**NCU08324, Protein HGH1 homolog, Neurospora crassa**

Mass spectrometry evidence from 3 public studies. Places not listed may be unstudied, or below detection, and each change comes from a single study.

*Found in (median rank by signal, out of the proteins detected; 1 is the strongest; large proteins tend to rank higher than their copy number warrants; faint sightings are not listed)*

* conidia [#1500 of 3600 (1 study)]
* cultured cells [#1700 of 3200 (2 studies, 1700 to 1800)]
* mycelium [#2300 of 3600 (1 study)]